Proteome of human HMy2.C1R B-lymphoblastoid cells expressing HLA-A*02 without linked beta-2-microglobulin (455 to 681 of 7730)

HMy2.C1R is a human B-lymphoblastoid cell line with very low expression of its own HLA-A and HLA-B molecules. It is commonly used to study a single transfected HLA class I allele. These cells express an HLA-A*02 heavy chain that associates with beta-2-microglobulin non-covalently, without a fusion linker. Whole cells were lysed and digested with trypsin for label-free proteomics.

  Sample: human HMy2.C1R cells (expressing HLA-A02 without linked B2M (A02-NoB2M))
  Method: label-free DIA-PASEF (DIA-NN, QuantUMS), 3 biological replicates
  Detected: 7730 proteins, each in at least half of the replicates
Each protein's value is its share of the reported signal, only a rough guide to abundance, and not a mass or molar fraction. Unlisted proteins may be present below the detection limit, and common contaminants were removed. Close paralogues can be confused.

| Rank | Gene | Protein | Abundance (ppm) |
| --- | --- | --- | --- |
| 455 | FUS | RNA-binding protein FUS | 450 |
| 456 | LYAR | Cell growth-regulating nucleolar protein | 450 |
| 457 | TXNDC5 | Thioredoxin domain-containing protein 5 | 450 |
| 458 | BASP1 | Brain acid soluble protein 1 | 450 |
| 459 | UBE2V2 | Ubiquitin-conjugating enzyme E2 variant 2 | 450 |
| 460 | TFRC | Transferrin receptor protein 1 | 450 |
| 461 | STRBP | Spermatid perinuclear RNA-binding protein | 450 |
| 462 | ATP5IF1 | ATPase inhibitor, mitochondrial | 450 |
| 463 | UQCRC2 | Cytochrome b-c1 complex subunit 2, mitochondrial | 450 |
| 464 | ACAA2 | 3-ketoacyl-CoA thiolase, mitochondrial | 450 |
| 465 | SRM | Spermidine synthase | 440 |
| 466 | TMED9 | Transmembrane emp24 domain-containing protein 9 | 440 |
| 467 | HINT2 | Adenosine 5'-monophosphoramidase HINT2 | 440 |
| 468 | HCLS1 | Hematopoietic lineage cell-specific protein | 440 |
| 469 | NUDT5 | ADP-sugar pyrophosphatase | 440 |
| 470 | PPP2R1A | Serine/threonine-protein phosphatase 2A 65 kDa regulatory subunit A alpha isoform | 440 |
| 471 | FARSA | Phenylalanine--tRNA ligase alpha subunit | 440 |
| 472 | LBR | Delta(14)-sterol reductase LBR | 440 |
| 473 | EPRS1 | Bifunctional glutamate/proline--tRNA ligase | 440 |
| 474 | IQGAP1 | Ras GTPase-activating-like protein IQGAP1 | 440 |
| 475 | BSG | Basigin | 440 |
| 476 | GLO1 | Lactoylglutathione lyase | 430 |
| 477 | EIF2S1 | Eukaryotic translation initiation factor 2 subunit 1 | 430 |
| 478 | NUP98 | Nuclear pore complex protein Nup98-Nup96 | 430 |
| 479 | PHKA2 | Phosphorylase b kinase regulatory subunit alpha, liver isoform | 430 |
| 480 | FAU | Ubiquitin-like FUBI-ribosomal protein eS30 fusion protein | 430 |
| 481 | GOT1 | Aspartate aminotransferase, cytoplasmic | 430 |
| 482 | ACOT7 | Cytosolic acyl coenzyme A thioester hydrolase | 430 |
| 483 | LRPPRC | Leucine-rich PPR motif-containing protein, mitochondrial | 430 |
| 484 | MACROH2A1 | Core histone macro-H2A.1 | 430 |
| 485 | PABPC4 | Polyadenylate-binding protein 4 | 430 |
| 486 | GFPT1 | Glutamine--fructose-6-phosphate aminotransferase [isomerizing] 1 | 420 |
| 487 | CDC42 | Cell division control protein 42 homolog | 420 |
| 488 | FBL | rRNA 2'-O-methyltransferase fibrillarin | 420 |
| 489 | AIMP2 | Aminoacyl tRNA synthase complex-interacting multifunctional protein 2 | 420 |
| 490 | PSMB4 | Proteasome subunit beta type-4 | 420 |
| 491 | RAB7A | Ras-related protein Rab-7a | 420 |
| 492 | SEC11A | Signal peptidase complex catalytic subunit SEC11A | 420 |
| 493 | HDAC1 | Histone deacetylase 1 | 420 |
| 494 | PRPS2 | Ribose-phosphate pyrophosphokinase 2 | 420 |
| 495 | SARS1 | Serine--tRNA ligase, cytoplasmic | 420 |
| 496 | UBE2V1 | Ubiquitin-conjugating enzyme E2 variant 1 | 420 |
| 497 | SFXN1 | Sideroflexin-1 | 420 |
| 498 | TOP2A | DNA topoisomerase 2-alpha | 410 |
| 499 | EIF3M | Eukaryotic translation initiation factor 3 subunit M | 410 |
| 500 | IDH3A | Isocitrate dehydrogenase [NAD] subunit alpha, mitochondrial | 410 |
| 501 | LRRC59 | Leucine-rich repeat-containing protein 59 | 410 |
| 502 | GRHPR | Glyoxylate reductase/hydroxypyruvate reductase | 410 |
| 503 | PSMD6 | 26S proteasome non-ATPase regulatory subunit 6 | 410 |
| 504 | SEC22B | Vesicle-trafficking protein SEC22b | 410 |
| 505 | CSE1L | Exportin-2 | 410 |
| 506 | GATM | Glycine amidinotransferase, mitochondrial | 410 |
| 507 | RPIA | Ribose-5-phosphate isomerase | 410 |
| 508 | NDUFA13 | NADH dehydrogenase [ubiquinone] 1 alpha subcomplex subunit 13 | 410 |
| 509 | EIF6 | Eukaryotic translation initiation factor 6 | 410 |
| 510 | MCM3 | DNA replication licensing factor MCM3 | 400 |
| 511 | BOLA2 | BolA-like protein 2 | 400 |
| 512 | PSMD3 | 26S proteasome non-ATPase regulatory subunit 3 | 400 |
| 513 | CYB5R3 | NADH-cytochrome b5 reductase 3 | 400 |
| 514 | CARHSP1 | Calcium-regulated heat-stable protein 1 | 400 |
| 515 | GRPEL1 | GrpE protein homolog 1, mitochondrial | 400 |
| 516 | STOML2 | Stomatin-like protein 2, mitochondrial | 400 |
| 517 | TARDBP | TAR DNA-binding protein 43 | 400 |
| 518 | PNP | Purine nucleoside phosphorylase | 400 |
| 519 | RPN2 | Dolichyl-diphosphooligosaccharide--protein glycosyltransferase subunit 2 | 400 |
| 520 | LSM8 | U6 snRNA-associated Sm-like protein LSm8 | 400 |
| 521 | AIFM1 | Apoptosis-inducing factor 1, mitochondrial | 400 |
| 522 | NOLC1 | Nucleolar and coiled-body phosphoprotein 1 | 400 |
| 523 | GET3 | ATPase GET3 | 400 |
| 524 | BLMH | Bleomycin hydrolase | 400 |
| 525 | MCM7 | DNA replication licensing factor MCM7 | 400 |
| 526 | GLUD1 | Glutamate dehydrogenase 1, mitochondrial | 400 |
| 527 | RPS15 | Small ribosomal subunit protein uS19 | 400 |
| 528 | DKC1 | H/ACA ribonucleoprotein complex subunit DKC1 | 390 |
| 529 | LARS1 | Leucine--tRNA ligase, cytoplasmic | 390 |
| 530 | IMPDH2 | Inosine-5'-monophosphate dehydrogenase 2 | 390 |
| 531 | CACYBP | Calcyclin-binding protein | 390 |
| 532 | PSMD11 | 26S proteasome non-ATPase regulatory subunit 11 | 390 |
| 533 | RAB1B | Ras-related protein Rab-1B | 390 |
| 534 | DDX3X | ATP-dependent RNA helicase DDX3X | 390 |
| 535 | DNM2 | Dynamin-2 | 390 |
| 536 | SAR1A | Small COPII coat GTPase SAR1A | 390 |
| 537 | ALYREF | THO complex subunit 4 | 390 |
| 538 | RPL22 | Large ribosomal subunit protein eL22 | 390 |
| 539 | ACP1 | Low molecular weight phosphotyrosine protein phosphatase | 390 |
| 540 | CORO1C | Coronin-1C | 390 |
| 541 | CNN2 | Calponin-2 | 390 |
| 542 | EIF3C | Eukaryotic translation initiation factor 3 subunit C | 380 |
| 543 | RSL1D1 | Ribosomal L1 domain-containing protein 1 | 380 |
| 544 | TNPO1 | Transportin-1 | 380 |
| 545 | PHGDH | D-3-phosphoglycerate dehydrogenase | 380 |
| 546 | GNAI2 | Guanine nucleotide-binding protein G(i) subunit alpha-2 | 380 |
| 547 | HNRNPUL2 | Heterogeneous nuclear ribonucleoprotein U-like protein 2 | 380 |
| 548 | PSMD12 | 26S proteasome non-ATPase regulatory subunit 12 | 380 |
| 549 | SLC7A5 | Large neutral amino acids transporter small subunit 1 | 380 |
| 550 | PSAT1 | Phosphoserine aminotransferase | 380 |
| 551 | ACAT1 | Acetyl-CoA acetyltransferase, mitochondrial | 380 |
| 552 | ACLY | ATP-citrate synthase | 380 |
| 553 | ECI1 | Enoyl-CoA delta isomerase 1, mitochondrial | 370 |
| 554 | TXNDC12 | Thioredoxin domain-containing protein 12 | 370 |
| 555 | PSMA4 | Proteasome subunit alpha type-4 | 370 |
| 556 | SDHB | Succinate dehydrogenase [ubiquinone] iron-sulfur subunit, mitochondrial | 370 |
| 557 | ADSL | Adenylosuccinate lyase | 370 |
| 558 | RCC2 | Protein RCC2 | 370 |
| 559 | RPL9 | Large ribosomal subunit protein uL6 | 370 |
| 560 | SLC25A4 | ADP/ATP translocase 1 | 370 |
| 561 | MALT1 | Mucosa-associated lymphoid tissue lymphoma translocation protein 1 | 370 |
| 562 | U2AF1 | Splicing factor U2AF 35 kDa subunit | 370 |
| 563 | CSTB | Cystatin-B | 370 |
| 564 | STOM | Stomatin | 370 |
| 565 | TOP1 | DNA topoisomerase 1 | 370 |
| 566 | CBX3 | Chromobox protein homolog 3 | 370 |
| 567 | COX4I1 | Cytochrome c oxidase subunit 4 isoform 1, mitochondrial | 370 |
| 568 | WDR44 | WD repeat-containing protein 44 | 360 |
| 569 | EIF3L | Eukaryotic translation initiation factor 3 subunit L | 360 |
| 570 | TALDO1 | Transaldolase | 360 |
| 571 | MTAP | S-methyl-5'-thioadenosine phosphorylase | 360 |
| 572 | LCK | Tyrosine-protein kinase Lck | 360 |
| 573 | GANAB | Neutral alpha-glucosidase AB | 360 |
| 574 | IARS1 | Isoleucine--tRNA ligase, cytoplasmic | 360 |
| 575 | SEC61B | Protein transport protein Sec61 subunit beta | 360 |
| 576 | CSNK2A2 | Casein kinase II subunit alpha' | 360 |
| 577 | MAPRE1 | Microtubule-associated protein RP/EB family member 1 | 360 |
| 578 | ATP5F1C | ATP synthase F(1) complex subunit gamma, mitochondrial | 360 |
| 579 | MYL12B/MYL12A | Myosin regulatory light chain 12B | 360 |
| 580 | PYCR1 | Pyrroline-5-carboxylate reductase 1, mitochondrial | 360 |
| 581 | MZB1 | Marginal zone B- and B1-cell-specific protein | 360 |
| 582 | PLCG2 | 1-phosphatidylinositol 4,5-bisphosphate phosphodiesterase gamma-2 | 360 |
| 583 | HMGA1 | High mobility group protein HMG-I/HMG-Y | 360 |
| 584 | CEPT1 | Choline/ethanolaminephosphotransferase 1 | 350 |
| 585 | RPRD1B | Regulation of nuclear pre-mRNA domain-containing protein 1B | 350 |
| 586 | ACADM | Medium-chain specific acyl-CoA dehydrogenase, mitochondrial | 350 |
| 587 | SNRPA1 | U2 small nuclear ribonucleoprotein A' | 350 |
| 588 | IFI16 | Gamma-interferon-inducible protein 16 | 350 |
| 589 | SRSF5 | Serine/arginine-rich splicing factor 5 | 350 |
| 590 | GSPT1 | Eukaryotic peptide chain release factor GTP-binding subunit ERF3A | 350 |
| 591 | GMPS | GMP synthase [glutamine-hydrolyzing] | 350 |
| 592 | RBM39 | RNA-binding protein 39 | 350 |
| 593 | EVL | Ena/VASP-like protein | 350 |
| 594 | COX5A | Cytochrome c oxidase subunit 5A, mitochondrial | 350 |
| 595 | SNRPD1 | Small nuclear ribonucleoprotein Sm D1 | 350 |
| 596 | CD48 | CD48 antigen | 350 |
| 597 | NOP56 | Nucleolar protein 56 | 350 |
| 598 | VAPA | Vesicle-associated membrane protein-associated protein A | 350 |
| 599 | NAP1L4 | Nucleosome assembly protein 1-like 4 | 350 |
| 600 | RALY | RNA-binding protein Raly | 340 |
| 601 | EIF3A | Eukaryotic translation initiation factor 3 subunit A | 340 |
| 602 | SNRPC | U1 small nuclear ribonucleoprotein C | 340 |
| 603 | LUC7L2 | Putative RNA-binding protein Luc7-like 2 | 340 |
| 604 | HSD17B4 | Peroxisomal multifunctional enzyme type 2 | 340 |
| 605 | PSMD2 | 26S proteasome non-ATPase regulatory subunit 2 | 340 |
| 606 | SF3B3 | Splicing factor 3B subunit 3 | 340 |
| 607 | PSMC3 | 26S proteasome regulatory subunit 6A | 340 |
| 608 | RARS1 | Arginine--tRNA ligase, cytoplasmic | 340 |
| 609 | UCHL3 | Ubiquitin carboxyl-terminal hydrolase isozyme L3 | 340 |
| 610 | RPL34 | Large ribosomal subunit protein eL34 | 340 |
| 611 | SNRNP70 | U1 small nuclear ribonucleoprotein 70 kDa | 340 |
| 612 | GCN1 | Stalled ribosome sensor GCN1 | 340 |
| 613 | TRIM25 | E3 ubiquitin/ISG15 ligase TRIM25 | 340 |
| 614 | EIF3B | Eukaryotic translation initiation factor 3 subunit B | 340 |
| 615 | EIF4G1 | Eukaryotic translation initiation factor 4 gamma 1 | 340 |
| 616 | NOP58 | Nucleolar protein 58 | 340 |
| 617 | PAFAH1B3 | Platelet-activating factor acetylhydrolase IB subunit alpha1 | 340 |
| 618 | PPM1G | Protein phosphatase 1G | 340 |
| 619 | STAT1 | Signal transducer and activator of transcription 1-alpha/beta | 340 |
| 620 | NANS | N-acetylneuraminate-9-phosphate synthase | 340 |
| 621 | DHX15 | ATP-dependent RNA helicase DHX15 | 340 |
| 622 | ATP5PF | ATP synthase peripheral stalk subunit F6, mitochondrial | 330 |
| 623 | PSMC1 | 26S proteasome regulatory subunit 4 | 330 |
| 624 | SEC24C | Protein transport protein Sec24C | 330 |
| 625 | ADAR | Double-stranded RNA-specific adenosine deaminase | 330 |
| 626 | VPS35 | Vacuolar protein sorting-associated protein 35 | 330 |
| 627 | ATP5MK | ATP synthase F(0) complex subunit k, mitochondrial | 330 |
| 628 | PDAP1 | 28 kDa heat- and acid-stable phosphoprotein | 330 |
| 629 | COPB2 | Coatomer subunit beta' | 330 |
| 630 | EIF3F | Eukaryotic translation initiation factor 3 subunit F | 330 |
| 631 | VIM | Vimentin | 330 |
| 632 | BUD31 | Protein BUD31 homolog | 330 |
| 633 | FUBP1 | Far upstream element-binding protein 1 | 330 |
| 634 | ELMO1 | Engulfment and cell motility protein 1 | 330 |
| 635 | FLNA | Filamin-A | 330 |
| 636 | EIF5B | Eukaryotic translation initiation factor 5B | 330 |
| 637 | ANXA7 | Annexin A7 | 330 |
| 638 | CYB5B | Cytochrome b5 type B | 330 |
| 639 | MT-CO2 | Cytochrome c oxidase subunit 2 | 330 |
| 640 | ARCN1 | Coatomer subunit delta | 330 |
| 641 | MCM5 | DNA replication licensing factor MCM5 | 330 |
| 642 | TXNL1 | Thioredoxin-like protein 1 | 320 |
| 643 | SPTBN1 | Spectrin beta chain, non-erythrocytic 1 | 320 |
| 644 | PSMA6 | Proteasome subunit alpha type-6 | 320 |
| 645 | EPB41L2 | Band 4.1-like protein 2 | 320 |
| 646 | TPD52L2 | Tumor protein D54 | 320 |
| 647 | PCNA | Proliferating cell nuclear antigen | 320 |
| 648 | ETF1 | Eukaryotic peptide chain release factor subunit 1 | 320 |
| 649 | GRB2 | Growth factor receptor-bound protein 2 | 320 |
| 650 | PSMC5 | 26S proteasome regulatory subunit 8 | 320 |
| 651 | NOP2 | 28S rRNA (cytosine(4447)-C(5))-methyltransferase | 320 |
| 652 | NT5E | 5'-nucleotidase | 320 |
| 653 | ARPC4 | Actin-related protein 2/3 complex subunit 4 | 320 |
| 654 | RTCB | RNA-splicing ligase RtcB homolog | 320 |
| 655 | COTL1 | Coactosin-like protein | 320 |
| 656 | SKP1 | S-phase kinase-associated protein 1 | 320 |
| 657 | AP2A1 | AP-2 complex subunit alpha-1 | 320 |
| 658 | NHERF1 | Na(+)/H(+) exchange regulatory cofactor NHE-RF1 | 320 |
| 659 | ACTR1A | Alpha-centractin | 310 |
| 660 | GAR1 | H/ACA ribonucleoprotein complex subunit 1 | 310 |
| 661 | SOD1 | Superoxide dismutase [Cu-Zn] | 310 |
| 662 | ME2 | NAD-dependent malic enzyme, mitochondrial | 310 |
| 663 | ABCE1 | ATP-binding cassette sub-family E member 1 | 310 |
| 664 | HNRNPUL1 | Heterogeneous nuclear ribonucleoprotein U-like protein 1 | 310 |
| 665 | CBR1 | Carbonyl reductase [NADPH] 1 | 310 |
| 666 | ETFB | Electron transfer flavoprotein subunit beta | 310 |
| 667 | NTMT1 | N-terminal Xaa-Pro-Lys N-methyltransferase 1 | 310 |
| 668 | SLC1A5 | Neutral amino acid transporter B(0) | 310 |
| 669 | PSMD13 | 26S proteasome non-ATPase regulatory subunit 13 | 310 |
| 670 | CDC37 | Hsp90 co-chaperone Cdc37 | 310 |
| 671 | MAGOHB/MAGOH | Protein mago nashi homolog 2 | 310 |
| 672 | LMNB2 | Lamin-B2 | 310 |
| 673 | MOB1B/MOB1A | MOB kinase activator 1B | 310 |
| 674 | ACAT2 | Acetyl-CoA acetyltransferase, cytosolic | 310 |
| 675 | SEPTIN9 | Septin-9 | 310 |
| 676 | CAD | Multifunctional protein CAD | 310 |
| 677 | TOMM22 | Mitochondrial import receptor subunit TOM22 homolog | 310 |
| 678 | IL16 | Pro-interleukin-16 | 310 |
| 679 | IPO5 | Importin-5 | 310 |
| 680 | PSMC2 | 26S proteasome regulatory subunit 7 | 300 |
| 681 | VPS4A | Vacuolar protein sorting-associated protein 4A | 300 |